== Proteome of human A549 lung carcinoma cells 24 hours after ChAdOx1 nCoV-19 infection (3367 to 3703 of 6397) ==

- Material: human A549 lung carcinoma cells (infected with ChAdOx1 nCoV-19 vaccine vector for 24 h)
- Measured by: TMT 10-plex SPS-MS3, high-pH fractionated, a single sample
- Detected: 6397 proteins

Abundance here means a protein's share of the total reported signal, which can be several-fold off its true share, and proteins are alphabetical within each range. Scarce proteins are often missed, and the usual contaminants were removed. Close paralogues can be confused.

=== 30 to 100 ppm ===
{"gene": "AARS2", "name": "Alanine--tRNA ligase, mitochondrial"}
{"gene": "ABCB10", "name": "ATP-binding cassette sub-family B member 10, mitochondrial"}
{"gene": "ACAD10", "name": "Acyl-CoA dehydrogenase family member 10"}
{"gene": "ACBD6", "name": "Acyl-CoA-binding domain-containing protein 6"}
{"gene": "ACSS1", "name": "Acetyl-coenzyme A synthetase 2-like, mitochondrial"}
{"gene": "ACTR10", "name": "Actin-related protein 10"}
{"gene": "ACY1", "name": "Aminoacylase-1"}
{"gene": "ADCY9", "name": "Adenylate cyclase type 9"}
{"gene": "AGFG2", "name": "Arf-GAP domain and FG repeat-containing protein 2"}
{"gene": "AGMAT", "name": "Guanidino acid hydrolase, mitochondrial"}
{"gene": "AGO1", "name": "Protein argonaute-1"}
{"gene": "AMIGO2", "name": "Amphoterin-induced protein 2"}
{"gene": "AP3S1", "name": "AP-3 complex subunit sigma-1"}
{"gene": "AP4E1", "name": "AP-4 complex subunit epsilon-1"}
{"gene": "APIP", "name": "Methylthioribulose-1-phosphate dehydratase"}
{"gene": "APLP2", "name": "Amyloid beta precursor like protein 2"}
{"gene": "APOOL", "name": "MICOS complex subunit MIC27"}
{"gene": "ARAP1", "name": "Arf-GAP with Rho-GAP domain, ANK repeat and PH domain-containing protein 1"}
{"gene": "ARHGEF12", "name": "Rho guanine nucleotide exchange factor 12"}
{"gene": "ARID1B", "name": "AT-rich interactive domain-containing protein 1B"}
{"gene": "ARL6IP1", "name": "ADP-ribosylation factor-like protein 6-interacting protein 1"}
{"gene": "ARL6IP5", "name": "PRA1 family protein 3"}
{"gene": "ATF2", "name": "Cyclic AMP-dependent transcription factor ATF-2"}
{"gene": "ATF7", "name": "Cyclic AMP-dependent transcription factor ATF-7"}
{"gene": "ATP5IF1", "name": "ATPase inhibitor, mitochondrial"}
{"gene": "ATP6AP2", "name": "Renin receptor"}
{"gene": "AVL9", "name": "Late secretory pathway protein AVL9 homolog"}
{"gene": "BABAM2", "name": "BRISC and BRCA1-A complex member 2"}
{"gene": "BACC1", "name": "BPTF-associated chromatin complex component 1"}
{"gene": "BBX", "name": "HMG box transcription factor BBX"}
{"gene": "BIRC2", "name": "Baculoviral IAP repeat-containing protein 2"}
{"gene": "BLOC1S2", "name": "Biogenesis of lysosome-related organelles complex 1 subunit 2"}
{"gene": "BTF3L4", "name": "Transcription factor BTF3 homolog 4"}
{"gene": "C11orf68", "name": "UPF0696 protein C11orf68"}
{"gene": "CARS2", "name": "Probable cysteine--tRNA ligase, mitochondrial"}
{"gene": "CASP3", "name": "Caspase-3"}
{"gene": "CASTOR1", "name": "Cytosolic arginine sensor for mTORC1 subunit 1"}
{"gene": "CBR4", "name": "3-oxoacyl-[acyl-carrier-protein] reductase"}
{"gene": "CCDC43", "name": "Coiled-coil domain-containing protein 43"}
{"gene": "CCDC51", "name": "Mitochondrial potassium channel"}
{"gene": "CCDC90B", "name": "Coiled-coil domain-containing protein 90B, mitochondrial"}
{"gene": "CCDC97", "name": "Coiled-coil domain-containing protein 97"}
{"gene": "CCN1", "name": "CCN family member 1"}
{"gene": "CCNB2", "name": "G2/mitotic-specific cyclin-B2"}
{"gene": "CCS", "name": "Copper chaperone for superoxide dismutase"}
{"gene": "CD99L2", "name": "CD99 antigen-like protein 2"}
{"gene": "CDC42BPA", "name": "Serine/threonine-protein kinase MRCK alpha"}
{"gene": "CDCA3", "name": "Cell division cycle-associated protein 3"}
{"gene": "CENPE", "name": "Centromere-associated protein E"}
{"gene": "CFAP298", "name": "Cilia- and flagella-associated protein 298"}
{"gene": "CFH", "name": "Complement factor H"}
{"gene": "CHAF1A", "name": "Chromatin assembly factor 1 subunit A"}
{"gene": "CHD2", "name": "Chromodomain-helicase-DNA-binding protein 2"}
{"gene": "CHD9", "name": "Chromodomain-helicase-DNA-binding protein 9"}
{"gene": "CHEK1", "name": "Serine/threonine-protein kinase Chk1"}
{"gene": "CHTF18", "name": "Chromosome transmission fidelity protein 18 homolog"}
{"gene": "CHTOP", "name": "Chromatin target of PRMT1 protein"}
{"gene": "CIAO3", "name": "Cytosolic iron-sulfur assembly component 3"}
{"gene": "CKAP2", "name": "Cytoskeleton-associated protein 2"}
{"gene": "CNTNAP3B", "name": "Contactin-associated protein-like 3B"}
{"gene": "COMMD6", "name": "COMM domain-containing protein 6"}
{"gene": "COX20", "name": "Cytochrome c oxidase assembly protein COX20, mitochondrial"}
{"gene": "CRIP2", "name": "Cysteine-rich protein 2"}
{"gene": "CYB5R1", "name": "NADH-cytochrome b5 reductase 1"}
{"gene": "CYB5R4", "name": "Cytochrome b5 reductase 4"}
{"gene": "CYFIP2", "name": "Cytoplasmic FMR1-interacting protein 2"}
{"gene": "CZIB", "name": "CXXC motif containing zinc binding protein"}
{"gene": "DAD1", "name": "Dolichyl-diphosphooligosaccharide--protein glycosyltransferase subunit DAD1"}
{"gene": "DAGLB", "name": "Diacylglycerol lipase-beta"}
{"gene": "DBR1", "name": "Lariat debranching enzyme"}
{"gene": "DCUN1D5", "name": "DCN1-like protein 5"}
{"gene": "DENND10", "name": "DENN domain-containing protein 10"}
{"gene": "DENR", "name": "Density-regulated protein"}
{"gene": "DGUOK", "name": "Deoxyguanosine kinase, mitochondrial"}
{"gene": "DHRS4", "name": "Dehydrogenase/reductase SDR family member 4"}
{"gene": "DIABLO", "name": "Diablo IAP-binding mitochondrial protein"}
{"gene": "DMTN", "name": "Dematin"}
{"gene": "DPH2", "name": "2-(3-amino-3-carboxypropyl)histidine synthase subunit 2"}
{"gene": "DPH5", "name": "Diphthine methyl ester synthase"}
{"gene": "DR1", "name": "Protein Dr1"}
{"gene": "DTD1", "name": "D-aminoacyl-tRNA deacylase 1"}
{"gene": "DTX2", "name": "Probable E3 ubiquitin-protein ligase DTX2"}
{"gene": "DUSP12", "name": "Dual specificity protein phosphatase 12"}
{"gene": "DVL2", "name": "Segment polarity protein dishevelled homolog DVL-2"}
{"gene": "DYNC2H1", "name": "Cytoplasmic dynein 2 heavy chain 1"}
{"gene": "EHMT1", "name": "Histone-lysine N-methyltransferase EHMT1"}
{"gene": "EIF4A2", "name": "Eukaryotic initiation factor 4A-II"}
{"gene": "EIF4ENIF1", "name": "Eukaryotic translation initiation factor 4E transporter"}
{"gene": "ELF3", "name": "ETS-related transcription factor Elf-3"}
{"gene": "ENDOD1", "name": "Endonuclease domain-containing 1 protein"}
{"gene": "ENDOG", "name": "Endonuclease G, mitochondrial"}
{"gene": "EPDR1", "name": "Mammalian ependymin-related protein 1"}
{"gene": "EPHB2", "name": "Ephrin type-B receptor 2"}
{"gene": "ESCO1", "name": "N-acetyltransferase ESCO1"}
{"gene": "ETHE1", "name": "Persulfide dioxygenase ETHE1, mitochondrial"}
{"gene": "EXOC3", "name": "Exocyst complex component 3"}
{"gene": "EXOG", "name": "Nuclease EXOG, mitochondrial"}
{"gene": "EXOSC1", "name": "Exosome complex component CSL4"}
{"gene": "FARS2", "name": "Phenylalanine--tRNA ligase, mitochondrial"}
{"gene": "FBXO2", "name": "F-box only protein 2"}
{"gene": "FBXO7", "name": "F-box only protein 7"}
{"gene": "FGFR1OP2", "name": "FGFR1 oncogene partner 2"}
{"gene": "FHIP1B", "name": "FHF complex subunit HOOK-interacting protein 1B"}
{"gene": "FKBP11", "name": "Peptidyl-prolyl cis-trans isomerase FKBP11"}
{"gene": "FOXRED1", "name": "FAD-dependent oxidoreductase domain-containing protein 1"}
{"gene": "GALNT14", "name": "Polypeptide N-acetylgalactosaminyltransferase 14"}
{"gene": "GEMIN6", "name": "Gem-associated protein 6"}
{"gene": "GIT2", "name": "ARF GTPase-activating protein GIT2"}
{"gene": "GLRX5", "name": "Glutaredoxin-related protein 5, mitochondrial"}
{"gene": "GLTP", "name": "Glycolipid transfer protein"}
{"gene": "GRB7", "name": "Growth factor receptor-bound protein 7"}
{"gene": "GTPBP1", "name": "GTP-binding protein 1"}
{"gene": "HABP4", "name": "Intracellular hyaluronan-binding protein 4"}
{"gene": "HAUS1", "name": "HAUS augmin-like complex subunit 1"}
{"gene": "HAUS5", "name": "HAUS augmin-like complex subunit 5"}
{"gene": "HAX1", "name": "HCLS1-associated protein X-1"}
{"gene": "HDHD5", "name": "Haloacid dehalogenase-like hydrolase domain-containing 5"}
{"gene": "HEBP2", "name": "Heme-binding protein 2"}
{"gene": "HINT2", "name": "Adenosine 5'-monophosphoramidase HINT2"}
{"gene": "HIP1R", "name": "Huntingtin-interacting protein 1-related protein"}
{"gene": "HMGCL", "name": "Hydroxymethylglutaryl-CoA lyase, mitochondrial"}
{"gene": "HSPG2", "name": "Basement membrane-specific heparan sulfate proteoglycan core protein"}
{"gene": "IFT122", "name": "Intraflagellar transport protein 122 homolog"}
{"gene": "IFT172", "name": "Intraflagellar transport protein 172 homolog"}
{"gene": "IGFBP4", "name": "Insulin-like growth factor-binding protein 4"}
{"gene": "IMPA2", "name": "Inositol monophosphatase 2"}
{"gene": "INTS5", "name": "Integrator complex subunit 5"}
{"gene": "IPO8", "name": "Importin-8"}
{"gene": "IRAK1", "name": "Interleukin-1 receptor-associated kinase 1"}
{"gene": "ISCU", "name": "Iron-sulfur cluster assembly enzyme ISCU"}
{"gene": "ISYNA1", "name": "Inositol-3-phosphate synthase 1"}
{"gene": "ITPRID2", "name": "Protein ITPRID2"}
{"gene": "IVNS1ABP", "name": "Influenza virus NS1A-binding protein"}
{"gene": "JAG1", "name": "Protein jagged-1"}
{"gene": "JMJD1C", "name": "Probable JmjC domain-containing histone demethylation protein 2C"}
{"gene": "KAT8", "name": "Histone acetyltransferase KAT8"}
{"gene": "KATNA1", "name": "Katanin p60 ATPase-containing subunit A1"}
{"gene": "KCMF1", "name": "E3 ubiquitin-protein ligase KCMF1"}
{"gene": "KDM5C", "name": "Lysine-specific demethylase 5C"}
{"gene": "KGD4", "name": "Alpha-ketoglutarate dehydrogenase component 4"}
{"gene": "KIAA1217", "name": "Sickle tail protein homolog"}
{"gene": "KIF20B", "name": "Kinesin-like protein KIF20B"}
{"gene": "KNSTRN", "name": "Small kinetochore-associated protein"}
{"gene": "KPNA1", "name": "Importin subunit alpha-5"}
{"gene": "L3HYPDH", "name": "Trans-3-hydroxy-L-proline dehydratase"}
{"gene": "LCMT1", "name": "Leucine carboxyl methyltransferase 1"}
{"gene": "LONP2", "name": "Lon protease homolog 2, peroxisomal"}
{"gene": "LRP6", "name": "Low-density lipoprotein receptor-related protein 6"}
{"gene": "LRRC20", "name": "Leucine-rich repeat-containing protein 20"}
{"gene": "LSM7", "name": "U6 snRNA-associated Sm-like protein LSm7"}
{"gene": "LTBR", "name": "Tumor necrosis factor receptor superfamily member 3"}
{"gene": "LYPLAL1", "name": "Lysophospholipase-like protein 1"}
{"gene": "LZTFL1", "name": "Leucine zipper transcription factor-like protein 1"}
{"gene": "MAGED1", "name": "Melanoma-associated antigen D1"}
{"gene": "MAN1B1", "name": "Endoplasmic reticulum mannosyl-oligosaccharide 1,2-alpha-mannosidase"}
{"gene": "MAP4K4", "name": "Mitogen-activated protein kinase kinase kinase kinase 4"}
{"gene": "MAPK14", "name": "Mitogen-activated protein kinase 14"}
{"gene": "MASTL", "name": "Serine/threonine-protein kinase greatwall"}
{"gene": "MBD3", "name": "Methyl-CpG-binding domain protein 3"}
{"gene": "MECR", "name": "Enoyl-[acyl-carrier-protein] reductase, mitochondrial"}
{"gene": "METTL26", "name": "Methyltransferase-like 26"}
{"gene": "MIX23", "name": "Protein MIX23"}
{"gene": "MOB2", "name": "MOB kinase activator 2"}
{"gene": "MPG", "name": "DNA-3-methyladenine glycosylase"}
{"gene": "MRM1", "name": "rRNA methyltransferase 1, mitochondrial"}
{"gene": "MRPL10", "name": "Large ribosomal subunit protein uL10m"}
{"gene": "MRPL2", "name": "Large ribosomal subunit protein uL2m"}
{"gene": "MRPL32", "name": "Large ribosomal subunit protein bL32m"}
{"gene": "MRPL41", "name": "Large ribosomal subunit protein mL41"}
{"gene": "MRPL55", "name": "Large ribosomal subunit protein mL55"}
{"gene": "MRPS10", "name": "Small ribosomal subunit protein uS10m"}
{"gene": "MRPS11", "name": "Small ribosomal subunit protein uS11m"}
{"gene": "MRPS25", "name": "Small ribosomal subunit protein mS25"}
{"gene": "MRPS28", "name": "Small ribosomal subunit protein bS1m"}
{"gene": "MTG1", "name": "Mitochondrial ribosome-associated GTPase 1"}
{"gene": "MTRR", "name": "Methionine synthase reductase"}
{"gene": "MVD", "name": "Diphosphomevalonate decarboxylase"}
{"gene": "MVK", "name": "Mevalonate kinase"}
{"gene": "MYADM", "name": "Myeloid-associated differentiation marker"}
{"gene": "NAA16", "name": "N-alpha-acetyltransferase 16, NatA auxiliary subunit"}
{"gene": "NCS1", "name": "Neuronal calcium sensor 1"}
{"gene": "NDUFA11", "name": "NADH dehydrogenase [ubiquinone] 1 alpha subcomplex subunit 11"}
{"gene": "NDUFA8", "name": "NADH dehydrogenase [ubiquinone] 1 alpha subcomplex subunit 8"}
{"gene": "NDUFB10", "name": "NADH dehydrogenase [ubiquinone] 1 beta subcomplex subunit 10"}
{"gene": "NECAP1", "name": "Adaptin ear-binding coat-associated protein 1"}
{"gene": "NEK7", "name": "Serine/threonine-protein kinase Nek7"}
{"gene": "NME1", "name": "Nucleoside diphosphate kinase A"}
{"gene": "NMI", "name": "N-myc-interactor"}
{"gene": "NOL7", "name": "U3 small nucleolar RNA-associated protein NOL7"}
{"gene": "NOPCHAP1", "name": "NOP protein chaperone 1"}
{"gene": "NOSTRIN", "name": "Nostrin"}
{"gene": "NQO2", "name": "Ribosyldihydronicotinamide dehydrogenase [quinone]"}
{"gene": "NRP2", "name": "Neuropilin-2"}
{"gene": "NSL1", "name": "Kinetochore-associated protein NSL1 homolog"}
{"gene": "NT5DC2", "name": "5'-nucleotidase domain-containing protein 2"}
{"gene": "NT5DC3", "name": "5'-nucleotidase domain-containing protein 3"}
{"gene": "NUDCD2", "name": "NudC domain-containing protein 2"}
{"gene": "NUDT16L1", "name": "Tudor-interacting repair regulator protein"}
{"gene": "NUDT19", "name": "Acyl-coenzyme A diphosphatase NUDT19"}
{"gene": "OBI1", "name": "ORC ubiquitin ligase 1"}
{"gene": "OFD1", "name": "Centriole and centriolar satellite protein OFD1"}
{"gene": "OPLAH", "name": "5-oxoprolinase"}
{"gene": "OSTC", "name": "Oligosaccharyltransferase complex subunit OSTC"}
{"gene": "P3H1", "name": "Prolyl 3-hydroxylase 1"}
{"gene": "P4HA2", "name": "Prolyl 4-hydroxylase subunit alpha-2"}
{"gene": "PARD6B", "name": "Partitioning defective 6 homolog beta"}
{"gene": "PDCD2L", "name": "Programmed cell death protein 2-like"}
{"gene": "PDRG1", "name": "p53 and DNA damage-regulated protein 1"}
{"gene": "PFN2", "name": "Profilin-2"}
{"gene": "PGK2", "name": "Phosphoglycerate kinase 2"}
{"gene": "PIN1", "name": "Peptidyl-prolyl cis-trans isomerase NIMA-interacting 1"}
{"gene": "PIP4K2B", "name": "Phosphatidylinositol 5-phosphate 4-kinase type-2 beta"}
{"gene": "PKP2", "name": "Plakophilin-2"}
{"gene": "POFUT2", "name": "GDP-fucose protein O-fucosyltransferase 2"}
{"gene": "POLE3", "name": "DNA polymerase epsilon subunit 3"}
{"gene": "POLR3C", "name": "DNA-directed RNA polymerase III subunit RPC3"}
{"gene": "POLR3D", "name": "DNA-directed RNA polymerase III subunit RPC4"}
{"gene": "POLR3E", "name": "DNA-directed RNA polymerase III subunit RPC5"}
{"gene": "PPCDC", "name": "Phosphopantothenoylcysteine decarboxylase"}
{"gene": "PPIL1", "name": "Peptidyl-prolyl cis-trans isomerase-like 1"}
{"gene": "PRKRA", "name": "Interferon-inducible double-stranded RNA-dependent protein kinase activator A"}
{"gene": "PSMD10", "name": "26S proteasome non-ATPase regulatory subunit 10"}
{"gene": "PSMG1", "name": "Proteasome assembly chaperone 1"}
{"gene": "PSPH", "name": "Phosphoserine phosphatase"}
{"gene": "PTDSS1", "name": "Phosphatidylserine synthase 1"}
{"gene": "PTP4A1", "name": "Protein tyrosine phosphatase type IVA 1"}
{"gene": "PUM2", "name": "Pumilio homolog 2"}
{"gene": "QRSL1", "name": "Glutamyl-tRNA(Gln) amidotransferase subunit A, mitochondrial"}
{"gene": "QTRT1", "name": "Queuine tRNA-ribosyltransferase catalytic subunit 1"}
{"gene": "RAB27B", "name": "Ras-related protein Rab-27B"}
{"gene": "RAD54B", "name": "DNA repair and recombination protein RAD54B"}
{"gene": "RAP2C", "name": "Ras-related protein Rap-2c"}
{"gene": "RBBP9", "name": "Serine hydrolase RBBP9"}
{"gene": "RBFOX2", "name": "RNA binding protein fox-1 homolog 2"}
{"gene": "RBM45", "name": "RNA-binding protein 45"}
{"gene": "RBM5", "name": "RNA-binding protein 5"}
{"gene": "RCE1", "name": "CAAX prenyl protease 2"}
{"gene": "RECQL5", "name": "ATP-dependent DNA helicase Q5"}
{"gene": "REXO4", "name": "RNA exonuclease 4"}
{"gene": "RLIG1", "name": "RNA ligase 1"}
{"gene": "RMC1", "name": "Regulator of MON1-CCZ1 complex"}
{"gene": "RNF14", "name": "E3 ubiquitin-protein ligase RNF14"}
{"gene": "RNF169", "name": "E3 ubiquitin-protein ligase RNF169"}
{"gene": "RNF25", "name": "E3 ubiquitin-protein ligase RNF25"}
{"gene": "RPE", "name": "Ribulose-phosphate 3-epimerase"}
{"gene": "RPRD1A", "name": "Regulation of nuclear pre-mRNA domain-containing protein 1A"}
{"gene": "RPS6KA4", "name": "Ribosomal protein S6 kinase alpha-4"}
{"gene": "RPUSD3", "name": "Mitochondrial mRNA pseudouridine synthase RPUSD3"}
{"gene": "RRAGC", "name": "Ras-related GTP-binding protein C"}
{"gene": "RRAS2", "name": "Ras-related protein R-Ras2"}
{"gene": "RSL24D1", "name": "Probable ribosome biogenesis protein RLP24"}
{"gene": "RTN3", "name": "Reticulon-3"}
{"gene": "RXRB", "name": "Retinoic acid receptor RXR-beta"}
{"gene": "SBF1", "name": "Myotubularin-related protein 5"}
{"gene": "SDF2L1", "name": "Stromal cell-derived factor 2-like protein 1"}
{"gene": "SDHC", "name": "Succinate dehydrogenase cytochrome b560 subunit, mitochondrial"}
{"gene": "SEC14L2", "name": "SEC14-like protein 2"}
{"gene": "SEC14L4", "name": "SEC14-like protein 4"}
{"gene": "SERF2", "name": "Small EDRK-rich factor 2"}
{"gene": "SLC12A7", "name": "Solute carrier family 12 member 7"}
{"gene": "SLC23A2", "name": "Solute carrier family 23 member 2"}
{"gene": "SLC25A4", "name": "ADP/ATP translocase 1"}
{"gene": "SLC29A1", "name": "Equilibrative nucleoside transporter 1"}
{"gene": "SLC39A6", "name": "Zinc transporter ZIP6"}
{"gene": "SLC5A6", "name": "Sodium-dependent multivitamin transporter"}
{"gene": "SLU7", "name": "Pre-mRNA-splicing factor SLU7"}
{"gene": "SMAP1", "name": "Stromal membrane-associated protein 1"}
{"gene": "SMARCA2", "name": "SWI/SNF-related matrix-associated actin-dependent regulator of chromatin subfamily A member 2"}
{"gene": "SMARCD1", "name": "SWI/SNF-related matrix-associated actin-dependent regulator of chromatin subfamily D member 1"}
{"gene": "SMG6", "name": "Telomerase-binding protein EST1A"}
{"gene": "SMG9", "name": "Nonsense-mediated mRNA decay factor SMG9"}
{"gene": "SNRNP27", "name": "U4/U6.U5 small nuclear ribonucleoprotein 27 kDa protein"}
{"gene": "SNRPG", "name": "Small nuclear ribonucleoprotein G"}
{"gene": "SRBD1", "name": "S1 RNA-binding domain-containing protein 1"}
{"gene": "SSNA1", "name": "Microtubule nucleation factor SSNA1"}
{"gene": "STX18", "name": "Syntaxin-18"}
{"gene": "SUN2", "name": "SUN domain-containing protein 2"}
{"gene": "SUSD2", "name": "Sushi domain-containing protein 2"}
{"gene": "SYPL1", "name": "Synaptophysin-like protein 1"}
{"gene": "SYT1", "name": "Synaptotagmin-1"}
{"gene": "TAOK2", "name": "Serine/threonine-protein kinase TAO2"}
{"gene": "TARBP1", "name": "tRNA (guanosine(18)-2'-O)-methyltransferase TARBP1"}
{"gene": "TBC1D23", "name": "TBC1 domain family member 23"}
{"gene": "TBC1D4", "name": "TBC1 domain family member 4"}
{"gene": "TBCC", "name": "Tubulin-specific chaperone C"}
{"gene": "TEAD1", "name": "Transcriptional enhancer factor TEF-1"}
{"gene": "TEX30", "name": "Testis-expressed protein 30"}
{"gene": "THG1L", "name": "Probable tRNA(His) guanylyltransferase"}
{"gene": "TIMM17B", "name": "Mitochondrial import inner membrane translocase subunit Tim17-B"}
{"gene": "TIMM21", "name": "Mitochondrial import inner membrane translocase subunit Tim21"}
{"gene": "TIPIN", "name": "TIMELESS-interacting protein"}
{"gene": "TMED3", "name": "Transmembrane emp24 domain-containing protein 3"}
{"gene": "TMEM205", "name": "Transmembrane protein 205"}
{"gene": "TMEM230", "name": "Transmembrane protein 230"}
{"gene": "TMSB4X", "name": "Thymosin beta-4"}
{"gene": "TNRC6B", "name": "Trinucleotide repeat-containing gene 6B protein"}
{"gene": "TOE1", "name": "Target of EGR1 protein 1"}
{"gene": "TOM1L2", "name": "TOM1-like protein 2"}
{"gene": "TOPBP1", "name": "DNA topoisomerase 2-binding protein 1"}
{"gene": "TOR1B", "name": "Torsin-1B"}
{"gene": "TOR3A", "name": "Torsin-3A"}
{"gene": "TPMT", "name": "Thiopurine S-methyltransferase"}
{"gene": "TRAPPC4", "name": "Trafficking protein particle complex subunit 4"}
{"gene": "TRIM3", "name": "Tripartite motif-containing protein 3"}
{"gene": "TRMT1", "name": "tRNA (guanine(26)-N(2))-dimethyltransferase"}
{"gene": "TRMT11", "name": "tRNA (guanine(10)-N(2))-methyltransferase TRMT11"}
{"gene": "TRUB2", "name": "Pseudouridylate synthase TRUB2, mitochondrial"}
{"gene": "TSPAN6", "name": "Tetraspanin-6"}
{"gene": "TSPYL5", "name": "Testis-specific Y-encoded-like protein 5"}
{"gene": "TTI2", "name": "TELO2-interacting protein 2"}
{"gene": "TUBGCP3", "name": "Gamma-tubulin complex component 3"}
{"gene": "TXNL4A", "name": "Thioredoxin-like protein 4A"}
{"gene": "UBE2R2", "name": "Ubiquitin-conjugating enzyme E2 R2"}
{"gene": "UNC13D", "name": "Protein unc-13 homolog D"}
{"gene": "UNK", "name": "RING finger protein unkempt homolog"}
{"gene": "URGCP", "name": "Up-regulator of cell proliferation"}
{"gene": "UROD", "name": "Uroporphyrinogen decarboxylase"}
{"gene": "USE1", "name": "Vesicle transport protein USE1"}
{"gene": "USP13", "name": "Ubiquitin carboxyl-terminal hydrolase 13"}
{"gene": "USP16", "name": "Ubiquitin carboxyl-terminal hydrolase 16"}
{"gene": "VAMP7", "name": "Vesicle-associated membrane protein 7"}
{"gene": "WASHC3", "name": "WASH complex subunit 3"}
{"gene": "WBP2", "name": "WW domain-binding protein 2"}
{"gene": "WDR46", "name": "WD repeat-containing protein 46"}
{"gene": "WDR70", "name": "WD repeat-containing protein 70"}
{"gene": "WDR74", "name": "WD repeat-containing protein 74"}
{"gene": "WRN", "name": "Bifunctional 3'-5' exonuclease/ATP-dependent helicase WRN"}
{"gene": "WRNIP1", "name": "ATPase WRNIP1"}
{"gene": "XPR1", "name": "Solute carrier family 53 member 1"}
{"gene": "ZC3H7A", "name": "Zinc finger CCCH domain-containing protein 7A"}
{"gene": "ZC3HAV1L", "name": "Zinc finger CCCH-type antiviral protein 1-like"}
{"gene": "ZMAT2", "name": "Zinc finger matrin-type protein 2"}
{"gene": "ZNF214", "name": "Zinc finger protein 214"}
{"gene": "ZNF330", "name": "Zinc finger protein 330"}
{"gene": "ZNF706", "name": "Zinc finger protein 706"}
{"gene": "ZNF768", "name": "Zinc finger protein 768"}
{"gene": "ZNF830", "name": "Zinc finger protein 830"}